**Citrate synthase (CS), Equus caballus**

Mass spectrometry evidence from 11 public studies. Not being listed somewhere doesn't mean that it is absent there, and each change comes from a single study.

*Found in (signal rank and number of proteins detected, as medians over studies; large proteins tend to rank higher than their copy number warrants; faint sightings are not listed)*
  right atrium  rank 20 of 3900 (2 studies, 7 to 34)
  left ventricle  rank 20 of 3600 (2 studies, 5 to 35)
  left atrium  rank 32 of 3100 (3 studies, 8 to 51)
  right ventricle  rank 40 of 4600 (1 study)
  deep digital flexor tendon  rank 250 of 3900 (1 study)
  yolk sac fluid  rank 100 of 660 (1 study)
  common digital extensor tendon  rank 260 of 3800 (1 study)
  sperm  rank 64 of 190 (2 studies, 56 to 73)
  superficial digital flexor tendon  rank 370 of 4600 (1 study)
  endometrium  rank 280 of 2000 (1 study)
  myofibroblasts  rank 540 of 3200 (1 study)
  dental pulp  rank 570 of 880 (1 study)
  articular cartilage  rank 1800 of 3000 (1 study)